# PWP1 (Periodic tryptophan protein 1 homolog) in Homo sapiens [Q13610] (entries 1 to 244 of 732)

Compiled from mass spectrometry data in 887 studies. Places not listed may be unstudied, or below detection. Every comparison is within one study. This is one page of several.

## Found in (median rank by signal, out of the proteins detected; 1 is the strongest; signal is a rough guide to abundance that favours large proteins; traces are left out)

- skin-derived mast cells; no. 460 of 4100 (1 study)
- imBMEP-A cells; no. 590 of 3500 (1 study)
- BLM cells; no. 930 of 7700 (1 study)
- SCaBER cells; no. 840 of 5400 (1 study)
- LM3 cells; no. 840 of 5300 (1 study)
- AGS cells; no. 890 of 5300 (3 studies, 850 to 2800)
- stem cell-derived cerebral organoids; no. 1000 of 5600 (1 study)
- KM12 cells; no. 1200 of 6700 (1 study)
- osteosarcoma cells; no. 1300 of 7100 (1 study)
- Flp-In 293 cells; no. 1300 of 7700 (1 study)
- lymphoma cell lines; no. 1500 of 9100 (1 study)
- A1847 cells; no. 1000 of 4400 (1 study)
- BeWo b30 cells; no. 1000 of 4000 (1 study)
- iPSC-derived endothelial cells; no. 1300 of 6700 (1 study)
- CHP-212 cells; no. 690 of 1900 (1 study)
- pelvis bone marrow; no. 1200 of 5500 (1 study)
- LUHMES cells; no. 1100 of 4700 (2 studies, 640 to 1600)
- MNT-1 cells; no. 1200 of 5800 (2 studies, 1100 to 1400)
- vertebra bone marrow; no. 1200 of 5400 (1 study)
- QBI-293 cells; no. 1400 of 7000 (1 study)
- H460 cells; no. 1200 of 4800 (2 studies, 990 to 1300)
- A431 cells; no. 1500 of 7900 (3 studies, 1500 to 1800)
- JeKo-1 cells; no. 1300 of 5500 (1 study)
- OVCAR-8 cells; no. 1300 of 6000 (3 studies, 830 to 1600)
- induced pluripotent stem cells; no. 1500 of 7200 (19 studies, middle half 1000 to 1800)
- SW1463 cells; no. 1600 of 8600 (1 study)
- UM-UC-3 cells; no. 1300 of 5200 (1 study)
- trophectoderm-like cells; no. 1700 of 8600 (1 study)
- choroid plexus organoids; no. 1400 of 6300 (1 study)
- SEM cells; no. 1600 of 8100 (1 study)
- PLB-985 cells; no. 1400 of 5900 (1 study)
- Huh7 cells (Homo sapiens with Severe acute respiratory syndrome coronavirus 2); no. 1600 of 7600 (1 study)
- colorectal cancer organoids; no. 1500 of 6400 (1 study)
- NCI-H1975 cells; no. 1700 of 7900 (1 study)
- ACHN cells; no. 1100 of 3400 (1 study)
- HEK293 Flp-In cells; no. 1700 of 8400 (1 study)
- hematopoietic stem cells; no. 1100 of 3500 (1 study)
- cultured cancer cells; no. 1700 of 8300 (1 study)
- BE(2)-C cells; no. 1400 of 5400 (2 studies, 1100 to 1700)
- KG-1 cells; no. 1500 of 6000 (1 study)
- T-REx-293 cells; no. 1600 of 7100 (2 studies, 1500 to 1700)
- SIG-M5 cells; no. 1500 of 5800 (1 study)
- OV231 cells; no. 1600 of 7200 (1 study)
- OV81.2 cells; no. 1600 of 7200 (1 study)
- TIG-3 cells; no. 1600 of 6700 (1 study)
- 293T cells (Homo sapiens with Severe acute respiratory syndrome coronavirus 2); no. 1700 of 7600 (1 study)
- RS4;11 cells; no. 1500 of 5800 (1 study)
- HEK293T cells (Homo sapiens with Severe acute respiratory syndrome coronavirus 2); no. 1400 of 5200 (1 study)
- BJ-5ta cells; no. 1600 of 6400 (1 study)
- Flp-In T-REx 293 cells; no. 1800 of 8300 (1 study)
- osteoblasts; no. 1700 of 7100 (1 study)
- fibroblasts (Homo sapiens with Murine respirovirus); no. 1700 of 7300 (1 study)
- ECRF24 cells; no. 1100 of 3300 (1 study)
- NCI-H23 cells; no. 1500 of 5400 (2 studies, 1300 to 1600)
- NT2-D1 cells; no. 1400 of 4800 (1 study)
- fibroblasts; no. 1700 of 7000 (4 studies, 1600 to 2600)
- GAMG cells; no. 1700 of 7000 (2 studies, 1300 to 2100)
- 1411H cells; no. 920 of 2100 (1 study)
- HL-60 cells; no. 1500 of 5500 (4 studies, 1400 to 1700)
- K562 cells; no. 1600 of 6000 (22 studies, middle half 1200 to 1900)
- OE33 cells; no. 1500 of 5500 (1 study)
- HEK293T cells; no. 1600 of 5600 (39 studies, middle half 1200 to 2000)
- renal proximal tubular epithelial cells (Homo sapiens with BK polyomavirus); no. 1800 of 7500 (1 study)
- H1299 cells; no. 1800 of 7300 (3 studies, 1500 to 2500)
- IMR-32 cells; no. 1200 of 3200 (1 study)
- coronary artery endothelial cells; no. 1300 of 3900 (4 studies, 1200 to 1700)
- SK-MEL-147 cells; no. 1900 of 8000 (1 study)
- LNCaP cells; no. 1600 of 6000 (7 studies, 1100 to 3300)
- Jurkat cells; no. 1700 of 6200 (17 studies, middle half 1500 to 2100)
- hTERT RPE-1 cells; no. 1800 of 7100 (3 studies, 1700 to 2000)
- MIA PaCa-2 cells; no. 1700 of 6100 (9 studies, middle half 1400 to 1700)
- HK-2 cells; no. 1400 of 4600 (2 studies, 1200 to 1700)
- SK-N-BE(2) cells (Homo sapiens with Human alphaherpesvirus 3); no. 1600 of 5600 (1 study)
- brain microvascular endothelial cells; no. 1500 of 4900 (5 studies, 1100 to 1600)
- internal thoracic artery endothelial cells; no. 1200 of 3000 (1 study)
- Caki-1 cells; no. 1200 of 3400 (1 study)
- MelJuSo cells; no. 1500 of 5000 (2 studies, 1200 to 1800)
- Panc-1 cells; no. 1800 of 6600 (5 studies, 1000 to 2000)
- SKOV3-IP1 cells; no. 1700 of 6300 (1 study)
- HEK293 cells; no. 1700 of 6100 (43 studies, middle half 1400 to 1900)
- NCI-H1568 cells; no. 1800 of 7200 (1 study)
- KYSE-270 cells; no. 2000 of 8300 (1 study)
- neural progenitor cells; no. 1800 of 6500 (4 studies, 820 to 2100)
- H9 embryonic stem cells; no. 1500 of 4600 (1 study)
- PEO1 cells; no. 1800 of 6300 (1 study)
- lung microvascular endothelial cells; no. 1500 of 4600 (1 study)
- renal proximal tubular epithelial cells; no. 1900 of 7500 (1 study)
- iPSC-derived myoblasts; no. 1700 of 5700 (1 study)
- UT-7 cells; no. 1700 of 5900 (1 study)
- cholangiocytes; no. 1900 of 7500 (1 study)
- SD-1 cells; no. 1700 of 5700 (1 study)
- SK-MEL-28 cells; no. 1900 of 7000 (2 studies, 1700 to 2000)
- Huh7 cells; no. 1900 of 7400 (9 studies, middle half 1600 to 2500)
- PSN1 cells; no. 2100 of 8900 (1 study)
- HSC-6 cells; no. 1300 of 3200 (1 study)
- organotypic epidermis; no. 1900 of 6700 (1 study)
- Ramos cells; no. 1500 of 4500 (5 studies, 1300 to 2600)
- N/TERT keratinocytes; no. 1600 of 4700 (1 study)
- RKO cells; no. 1800 of 5900 (7 studies, 120 to 2500)
- prostate cancer cells; no. 2100 of 8400 (2 studies, 1700 to 2500)
- CuFi-5 cells; no. 1400 of 3700 (1 study)
- HEL92.1.7 cells; no. 1800 of 5800 (1 study)
- Huh7 xenograft tumor (Homo sapiens with Mus musculus); no. 1500 of 4400 (1 study)
- MOLM-13 cells; no. 1600 of 4800 (4 studies, 780 to 2900)
- OVCAR-3 cells; no. 2200 of 8700 (2 studies, 1700 to 2600)
- BT-549 cells; no. 1800 of 5900 (4 studies, 1600 to 2700)
- HAP1 cells; no. 1900 of 7000 (12 studies, middle half 1800 to 2300)
- H1975 cells; no. 1300 of 3000 (1 study)
- RD cells; no. 2000 of 7700 (2 studies, 1700 to 2400)
- GSC456 glioblastoma stem cells; no. 2000 of 7000 (1 study)
- A549-ACE2 cells (Homo sapiens with Severe acute respiratory syndrome coronavirus 2); no. 1800 of 5700 (3 studies, 1500 to 1800)
- KG-1a cells; no. 1800 of 6000 (1 study)
- MCF-7 cells; no. 1900 of 6400 (21 studies, middle half 1700 to 2500)
- adipose-derived stem cells; no. 1300 of 3100 (1 study)
- endothelial colony forming cells; no. 2200 of 8300 (1 study)
- ML-2 cells; no. 1800 of 5800 (1 study)
- MD55A3 cells; no. 2100 of 7700 (1 study)
- NCI-H929 cells; no. 2200 of 8500 (1 study)
- giant cell tumor of bone cells; no. 2000 of 7000 (1 study)
- embryonic stem cells; no. 2000 of 7100 (6 studies, 1000 to 2500)
- HPNE cells; no. 1700 of 4900 (1 study)
- NB4 cells; no. 1800 of 6000 (1 study)
- SK-N-BE(2)-C cells; no. 1600 of 4700 (1 study)
- HEK293A cells; no. 1600 of 4400 (1 study)
- OCI-AML5 cells; no. 1800 of 5900 (1 study)
- urothelial cells; no. 2100 of 7500 (1 study)
- MFM223 and MDA-MB-231 cells; no. 2000 of 6900 (1 study)
- endothelial cells; no. 1600 of 4300 (1 study)
- subcutaneous adipose tissue; no. 1500 of 3900 (1 study)
- 293T cells; no. 1800 of 5400 (2 studies, 1700 to 1900)
- A549-ACE2 cells; no. 1800 of 5700 (3 studies, 1500 to 2000)
- ovarian clear cell carcinoma cells; no. 1900 of 6100 (1 study)
- umbilical vein endothelial cells; no. 1900 of 5900 (3 studies, 1400 to 2400)
- A549 cells (Homo sapiens with Influenza A virus); no. 2000 of 7100 (4 studies, 1600 to 2400)
- mesenchymal stem cells; no. 2100 of 7200 (2 studies, 1700 to 2500)
- HEL cells; no. 1800 of 5500 (1 study)
- MO3.13 cells; no. 1400 of 3200 (1 study)
- A549-ACE2 cells (Homo sapiens with Severe acute respiratory syndrome-related coronavirus); no. 1900 of 5700 (1 study)
- U1 cells (Homo sapiens with Human immunodeficiency virus 1); no. 2000 of 6400 (1 study)
- A549 cells; no. 2000 of 6300 (24 studies, middle half 1500 to 2400)
- bone marrow mesenchymal stem cells; no. 1800 of 5500 (2 studies, 1300 to 2400)
- U937 cells; no. 1900 of 5800 (5 studies, 1700 to 3300)
- iPS cells; no. 1500 of 3800 (4 studies, 1200 to 2100)
- urothelial cells (Homo sapiens with BK polyomavirus); no. 2200 of 7500 (1 study)
- SK-MEL-239 cells; no. 1700 of 4700 (1 study)
- SUM159PT cells; no. 1900 of 6000 (4 studies, 1600 to 2300)
- A673 cells; no. 1900 of 5900 (2 studies, 1800 to 2100)
- OCI cells; no. 1400 of 2900 (1 study)
- A-498 cells; no. 1800 of 5300 (2 studies, 1400 to 2300)
- hESC-derived organoids; no. 2100 of 7200 (1 study)
- SK-N-BE(2) cells; no. 2000 of 6600 (2 studies, 1700 to 2400)
- RPMI-8226 cells; no. 2000 of 6200 (2 studies, 1800 to 2200)
- embryoid bodies; no. 2200 of 7200 (1 study)
- PC-3 cells; no. 2000 of 6400 (9 studies, middle half 1900 to 2700)
- gastric cancer cell lines; no. 2200 of 7500 (1 study)
- SK-HEP-1 cells; no. 1500 of 3600 (1 study)
- A549-hACE2 cells (Homo sapiens with Severe acute respiratory syndrome coronavirus 2); no. 2100 of 6700 (1 study)
- RC-K8 cells; no. 2300 of 7800 (1 study)
- AsPC-1 cells; no. 2100 of 6700 (1 study)
- tumor pericytes; no. 1900 of 5600 (1 study)
- HUVEC; no. 2100 of 6500 (5 studies, 1100 to 4000)
- A375 cells; no. 2000 of 5900 (12 studies, middle half 1600 to 2700)
- GP2d cells; no. 2000 of 6200 (1 study)
- SNU-C5 cells (Homo sapiens with Escherichia coli); no. 2500 of 9100 (1 study)
- OECM-1 cells; no. 2100 of 6700 (1 study)
- VL-17A cells; no. 2000 of 6100 (1 study)
- 1321N1 cells; no. 2700 of 11000 (1 study)
- OCI-AML2 cells; no. 1900 of 5200 (2 studies, 1700 to 2100)
- MDA-MB-436 cells; no. 1100 of 1600 (1 study)
- Burkitt lymphoma tumor; no. 1800 of 4900 (1 study)
- A549-hACE2 cells; no. 2200 of 6700 (1 study)
- SCC-25 cells; no. 1500 of 3300 (1 study)
- AC16 cells (Homo sapiens with Severe acute respiratory syndrome coronavirus 2); no. 1700 of 4400 (1 study)
- AC16 cells; no. 2100 of 6500 (2 studies, 1600 to 2600)
- EOL-1 cells; no. 2000 of 5900 (1 study)
- foreskin fibroblasts; no. 1900 of 5100 (2 studies, 1700 to 2100)
- mesangial cells; no. 2200 of 6800 (1 study)
- EA.hy926 cells; no. 2400 of 7900 (2 studies, 2000 to 2800)
- Huh7 cells (Homo sapiens with Poliovirus); no. 1100 of 1800 (1 study)
- SNU-C5 cells; no. 2400 of 8000 (1 study)
- SiHa cells (Homo sapiens with Human papillomavirus type 16); no. 1700 of 3900 (1 study)
- kidney tubular epithelial cells; no. 2600 of 9200 (1 study)
- iPSC-derived neurons; no. 2200 of 6800 (6 studies, 950 to 2800)
- JHOC-5 cells; no. 2200 of 6900 (2 studies, 1600 to 2800)
- low-grade serous ovarian cancer cells; no. 1600 of 3400 (1 study)
- ALL-SIL cells; no. 1500 of 3300 (1 study)
- pluripotent stem cells; no. 2000 of 5600 (1 study)
- EGI-1 cells; no. 2100 of 5800 (1 study)
- Kasumi-1 cells; no. 1800 of 4500 (3 studies, 1500 to 2300)
- dental pulp stem cells; no. 1800 of 4400 (1 study)
- SCC13 cells; no. 1800 of 4400 (1 study)
- induced hepatocytes; no. 2100 of 5900 (1 study)
- brain endothelial cells; no. 2500 of 8500 (1 study)
- cancer cell lines; no. 2300 of 6900 (2 studies, 1600 to 3000)
- SET-2 cells; no. 2100 of 5900 (1 study)
- HFF-1 cells (Homo sapiens with Human betaherpesvirus 5); no. 1900 of 5100 (1 study)
- RPE1 cells; no. 1700 of 3800 (4 studies, 1600 to 2100)
- 2-cell embryo; no. 2100 of 6100 (1 study)
- H4 cells; no. 2000 of 5100 (1 study)
- A549 cells (Homo sapiens with Human adenovirus C serotype 5); no. 2100 of 5600 (1 study)
- lung endothelial cells; no. 2500 of 8500 (1 study)
- IMR-90 cells; no. 2400 of 7500 (1 study)
- fibroblasts (Homo sapiens with Human betaherpesvirus 5); no. 2300 of 6900 (1 study)
- iPSC-derived cardiac cells; no. 2300 of 6800 (1 study)
- JJN-3 cells; no. 2600 of 8400 (1 study)
- T47D cells; no. 2000 of 5200 (6 studies, 1200 to 3600)
- pancreatic stellate cells; no. 1800 of 4200 (1 study)
- SF188 cells; no. 1500 of 2800 (1 study)
- HMC3 cells; no. 2500 of 8100 (2 studies, 2000 to 3000)
- placenta barrier model; no. 2400 of 7000 (1 study)
- kidney endothelial cells; no. 2600 of 8500 (1 study)
- H1944 cells; no. 1500 of 2700 (1 study)
- HMy2.C1R cells; no. 2500 of 7700 (1 study)
- liver sinusoidal endothelial cells; no. 2300 of 6800 (1 study)
- PC-3 and PC-3M cells; no. 1400 of 2600 (1 study)
- SU.86.86 cells; no. 2500 of 7900 (1 study)
- DU145 cells; no. 2200 of 6200 (2 studies, 1800 to 2700)
- dermal fibroblasts; no. 2200 of 5700 (8 studies, middle half 1500 to 2400)
- telencephalic organoids; no. 2200 of 5900 (1 study)
- Ewing sarcoma cells; no. 2400 of 7300 (1 study)
- Merkel cell carcinoma xenograft tumor (Homo sapiens with Mus musculus); no. 3000 of 11000 (1 study)
- MCF10A cells; no. 2300 of 6300 (7 studies, 1200 to 3500)
- epithelial cells; no. 1500 of 2900 (1 study)
- brainstem organoids; no. 1600 of 3000 (1 study)
- KARPAS-45 cells; no. 1700 of 3400 (1 study)
- UPMD2 cells; no. 1600 of 3200 (1 study)
- SNU-387 cells; no. 2300 of 6300 (2 studies, 900 to 3700)
- prostate tumor orthograft (Homo sapiens with Mus musculus); no. 1600 of 3000 (1 study)
- THP-1 cells (Homo sapiens with Semliki Forest virus); no. 2000 of 4900 (1 study)
- A375R cells; no. 2200 of 5600 (1 study)
- monocyte-derived macrophages; no. 2200 of 5700 (3 studies, 1800 to 3000)
- Huh7 cells (Homo sapiens with MERS coronavirus); no. 2400 of 6900 (1 study)
- U2OS cells; no. 2400 of 6600 (13 studies, middle half 1900 to 3300)
- bone marrow plasma cells; no. 2000 of 4900 (2 studies, 1700 to 2400)
- CCRF-CEM cells; no. 1800 of 3600 (1 study)
- blood outgrowth endothelial cells; no. 2700 of 8300 (1 study)
- pelvis; no. 2100 of 5400 (1 study)
- skull bone marrow; no. 1900 of 4300 (1 study)
- ME-1 cells; no. 2200 of 5800 (1 study)
- CD4+ T cells; no. 2600 of 7700 (2 studies, 2100 to 3100)
- HT-1080 cells; no. 2100 of 5000 (5 studies, 1800 to 3000)
- HT-29 cells; no. 2600 of 7500 (5 studies, 1800 to 4700)
- DAOY cells; no. 2300 of 5900 (2 studies, 2200 to 2400)
- A549 cells (Homo sapiens with Severe acute respiratory syndrome coronavirus 2); no. 1900 of 4100 (4 studies, 1400 to 2500)